# Cdc37l1 – Hsp90 co-chaperone Cdc37-like 1, Mus musculus [Q9CZP7]

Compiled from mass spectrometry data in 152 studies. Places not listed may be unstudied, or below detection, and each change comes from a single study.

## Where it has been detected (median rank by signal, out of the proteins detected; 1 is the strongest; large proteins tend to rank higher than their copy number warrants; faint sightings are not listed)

  primary neurons; #2100 of 9200 (1 study)
  cortex; #2200 of 6700 (1 study)
  spinal cord stem cell cultures; #2100 of 4900 (1 study)
  oocytes; #2000 of 3900 (2 studies, 1100 to 2900)
  MIN6 cells; #3000 of 8300 (1 study)
  pluripotent stem cells; #2700 of 7000 (1 study)
  peripheral nerve; #1900 of 2900 (1 study)
  MII oocytes; #2500 of 5200 (2 studies, 2200 to 2800)
  diaphragm; #2700 of 6100 (1 study)
  sciatic nerve; #2900 of 6700 (4 studies, 1700 to 3700)
  late 2-cell embryo; #2700 of 5200 (2 studies, 2300 to 3000)
  right ventricle; #2600 of 4900 (3 studies, 2500 to 3200)
  heart left ventricle; #2600 of 4600 (2 studies, 2500 to 2600)
  B16 cells; #2800 of 5600 (1 study)
  hepatocytes; #2900 of 5800 (2 studies, 1600 to 4200)
  cerebellum; #3100 of 6600 (5 studies, 2800 to 3800)
  embryonic stem cells; #3000 of 6100 (9 studies, middle half 2700 to 3500)
  BV-2 cells; #3500 of 8100 (1 study)
  NIH-3T3 cells; #3100 of 6200 (2 studies, 2800 to 3400)
  immortalized bone marrow-derived macrophages; #2800 of 5100 (1 study)
  retina; #3500 of 7700 (1 study)
  heart; #2700 of 4400 (9 studies, middle half 2400 to 3100)
  Th17 cells; #3200 of 6000 (1 study)
  kidney; #3600 of 7900 (3 studies, 3400 to 5100)
  late 1-cell embryo; #3000 of 5200 (2 studies, 2600 to 3300)
  left ventricle; #2900 of 4900 (4 studies, 2500 to 3800)
  thalamus; #3900 of 8800 (1 study)
  small cell lung cancer cells; #3200 of 5700 (1 study)
  aorta; #2900 of 4800 (1 study)
  left atrium; #3100 of 5500 (1 study)
  right atrium; #3100 of 5500 (1 study)
  lung tumor; #3200 of 5500 (1 study)
  striatum; #3800 of 7800 (3 studies, 2400 to 3900)
  forebrain; #3800 of 7600 (1 study)
  brain; #3700 of 7200 (10 studies, middle half 3400 to 4000)
  quadriceps muscle; #2800 of 4000 (1 study)
  podocytes; #3800 of 7400 (1 study)
  midbrain; #3200 of 5100 (1 study)
  round spermatids; #3800 of 7000 (1 study)
  hippocampus; #3700 of 6700 (8 studies, middle half 3100 to 4100)
  dorsal root ganglion; #4100 of 7900 (3 studies, 2500 to 4200)
  cortical neurons; #3600 of 6200 (4 studies, 2800 to 4100)
  cerebral cortex; #3800 of 6900 (6 studies, 3100 to 4700)
  pancreas; #4100 of 7900 (1 study)
  soleus muscle; #3200 of 4800 (1 study)
  liver; #4000 of 7100 (19 studies, middle half 3300 to 4800)
  embryonic cerebral cortex; #3700 of 6200 (2 studies, 2700 to 4700)
  astrocytes; #3800 of 6200 (1 study)
  brown adipose tissue; #3900 of 6300 (2 studies, 2800 to 5000)
  mIMCD3 cells; #3700 of 5500 (1 study)
  prefrontal cortex; #4000 of 6400 (1 study)
  LM3 cells; #3900 of 5800 (1 study)
  kidney tubules; #4000 of 6100 (2 studies, 3300 to 4600)
  spermatogonia; #4400 of 7300 (1 study)
  E0771 cells; #4000 of 6000 (1 study)
  spermatocytes; #4400 of 7000 (1 study)
  spleen; #4100 of 6100 (1 study)
  ML-1 cells; #4400 of 7000 (1 study)
  CD4+ T cells; #4600 of 7200 (2 studies, 4400 to 4800)
  embryonic fibroblasts; #4500 of 6900 (8 studies, middle half 4100 to 4900)
  testis; #5000 of 8400 (3 studies, 3600 to 5500)
  Th2 cells; #4600 of 7200 (2 studies, 4500 to 4800)
  hypothalamus; #4600 of 6700 (4 studies, 3200 to 4800)
  CD8+ T cells; #5000 of 7800 (2 studies, 4600 to 5400)
  anterior presomitic mesoderm; #5000 of 7500 (1 study)
  blood progenitor cells; #5300 of 8300 (1 study)
  hippocampal neurons; #5200 of 8000 (1 study)
  visceral adipose tissue; #5500 of 8700 (1 study)
  posterior presomitic mesoderm; #5300 of 7800 (1 study)
  subcutaneous adipose tissue; #5700 of 8700 (1 study)
  somites; #5400 of 7800 (1 study)
  lung; #6200 of 9700 (1 study)
  glomeruli; #6300 of 9700 (1 study)

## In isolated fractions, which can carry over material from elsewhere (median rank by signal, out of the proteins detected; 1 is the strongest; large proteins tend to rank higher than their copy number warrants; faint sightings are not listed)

  brain microvessels, microvascular fragments; #1900 of 9100 (1 study)

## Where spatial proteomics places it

  cytoplasm; liver

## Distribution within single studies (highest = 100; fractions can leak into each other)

  MII oocytes 100, late 2-cell embryo 90, late 1-cell embryo 79, 4-cell embryo 75, down to blastocyst 40
  BV-2 cells 100, cultured microglia 28, microglia 6
  fractions of neural stem cells: cytosol 100, whole 66, nucleus 20

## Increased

  mouse Ba/F3 pro-B cells expressing JAK2 V617F | Ybx1 shRNA knockdown vs non-targeting shRNA | 1.5x (n=4)
  mouse MH22a hepatoma cells | tirapazamine-resistant subline (kept in 5 µM tirapazamine) vs parental line | 1.3x (n=3)
  oocyte-like cells (mini-oocytes) induced in culture from mouse embryonic stem cells vs fully grown oocytes collected from ovaries of mice | 4F mini-oocytes (day 21) vs in vivo fully grown oocytes | 2.6x (n=3)
  mouse NIH-3T3 fibroblasts | valinomycin with oleic acid vs valinomycin alone | quantified only in Valinomycin + oleic acid (n=3)
  oocytes isolated from mouse ovaries | postnatal day 5 vs day 2 | 2.6x (n=6)
  sorted male germ cells from mouse testis | round spermatids vs late diplotene spermatocytes | 1.7x (n=3)

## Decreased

  B cells purified from lymph nodes of adult C57BL/6 mice | anti-CD40 (40 h) vs naive | 2x (n=3)
  mouse embryonic stem cells (E14TG2a) differentiated towards epiblast-like cells | 72 h of epiblast-like cell induction vs untreated | 1.9x (n=4)
  mouse E14Tg2a embryonic stem cells | serum/LIF steady state vs 2iL ground state | 1.8x (n=3)
  mouse E14Tg2a embryonic stem cells | epiblast-like stem cells (72 h) vs 2iL ground state | 1.7x (n=3)
  mouse E14Tg2a embryonic stem cells | 2iL to serum/LIF for 3 days vs 2iL | 1.5x (n=3)
  mouse E14Tg2a embryonic stem cells | 2iL to serum/LIF for 7 days vs 2iL | 1.9x (n=3)
  mouse embryonic stem cell-derived gastruloids | 120 h vs 0 h | 1.7x (n=3)
  left ventricle of adult mice | high-fat diet, L-NAME and chronic hypoxia vs standard chow diet | 1.5x (n=5)
  oocytes isolated from mouse ovaries | postnatal day 21 vs day 15 | 7x (n=6)
  primary hepatocytes isolated from liver of adult male C57BL/6NTac mice and 2D-cultured vs liver of adult male C57BL/6NTac mice | 24 h 2D culture of primary hepatocytes vs whole liver | 1.6x (n=8)

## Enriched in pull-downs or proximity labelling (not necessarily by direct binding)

  streptavidin pull-downs of biotinylated proteins from cortex of adult mice with astrocyte-specific AAV expression | astrocyte TurboID pull-down vs tdTomato control pull-down, both PBS-injected | 3.7x (n=3)
  streptavidin pull-downs of biotinylated proteins from cortex of adult mice with astrocyte-specific AAV expression | astrocyte TurboID pull-down vs tdTomato control pull-down, both LPS-injected | 5.4x (n=3)
  streptavidin pull-downs of biotin-tetrazine clicked proteins from mouse DC2.4 dendritic cells | 10 µM sterculic acid vs vehicle, no LPS | 2.4x (n=3)
  streptavidin pull-downs of biotin-tetrazine clicked proteins from mouse DC2.4 dendritic cells | 10 µM sterculic acid vs vehicle, both after 100 ng/mL LPS for 24 h | 2.1x (n=3)

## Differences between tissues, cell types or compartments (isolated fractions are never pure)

  Mus musculus | kidney vs brain | 1.3x lower (n=2)
  Mus musculus | liver vs brain | 1.5x lower (n=2)
  mouse neural stem cells | nucleus vs whole cell input | 3.3x lower (n=4)
  mouse neural stem cells | nucleus vs cytosol | 5.1x lower (n=4)

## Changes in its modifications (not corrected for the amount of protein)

  S88 phosphorylation (Q9CZP7): hippocampus of adult male C57BL/6N mice | pilocarpine-induced status epilepticus vs mock treatment, both 4 h after, diazepam given to both | 1.3x lower (n=4)